## Transcription factor bHLH80 (BHLH80) in Arabidopsis thaliana

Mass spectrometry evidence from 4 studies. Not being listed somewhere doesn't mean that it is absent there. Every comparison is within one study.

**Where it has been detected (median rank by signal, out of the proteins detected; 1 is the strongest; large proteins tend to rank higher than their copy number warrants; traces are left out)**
seedling; rank 4000 of 5800 (1 study)
whole plant; rank 5600 of 10000 (1 study)

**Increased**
12-day-old Arabidopsis thaliana seedlings; snap33-1 mutant vs wild type: 2.4x (n=3)

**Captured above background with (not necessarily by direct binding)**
streptavidin pull-downs from biotin-treated 7-day-old Arabidopsis thaliana seedlings; GBPL3-TurboID-3HA pull-down vs wild-type control pull-down: quantified only in GBPL3 bait (n=2)